## TEAD1, TEA domain transcription factor 1, Chlorocebus sabaeus [A0A0D9QXB6]

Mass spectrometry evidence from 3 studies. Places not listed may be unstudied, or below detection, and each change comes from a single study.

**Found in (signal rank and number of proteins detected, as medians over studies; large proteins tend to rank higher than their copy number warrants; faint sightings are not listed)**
COS-7 cells	rank 2000 of 7900 (1 study)
Vero E6 cells	rank 1800 of 5100 (2 studies, 1300 to 2200)
Vero E6 cells (Chlorocebus sabaeus with Severe acute respiratory syndrome coronavirus 2)	rank 2100 of 5200 (2 studies, 1600 to 2600)